# XP_017262900.1 peroxiredoxin-6-like in Kryptolebias marmoratus

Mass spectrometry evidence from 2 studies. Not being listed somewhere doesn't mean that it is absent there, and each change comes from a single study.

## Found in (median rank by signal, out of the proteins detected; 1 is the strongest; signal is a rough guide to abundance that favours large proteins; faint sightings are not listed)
liver; rank 56 of 800 (1 study)
gonad; rank 64 of 370 (1 study)
brain; rank 270 of 810 (1 study)
forebrain; rank 470 of 1200 (1 study)